## Rhodotorula toruloides RHTO_02930 – Proteophosphoglycan 5

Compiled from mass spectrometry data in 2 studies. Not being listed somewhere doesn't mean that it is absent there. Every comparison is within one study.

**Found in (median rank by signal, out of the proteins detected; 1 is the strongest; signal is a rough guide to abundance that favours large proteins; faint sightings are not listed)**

* cultured cells  #1700 of 3000 (2 studies, 1400 to 1900)

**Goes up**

* xylose vs glucose as sole carbon source, in Rhodotorula toruloides CBS 14 cells grown in batch bioreactor cultures under nitrogen limitation: 1.5× (n=3)

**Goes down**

* 120 h stationary phase vs 48 h exponential phase, in Rhodotorula toruloides cells grown on xylose in batch bioreactors: 1.7× (n=3)
* 168 h late stationary phase vs 48 h exponential phase, in Rhodotorula toruloides cells grown on xylose in batch bioreactors: 1.6× (n=3)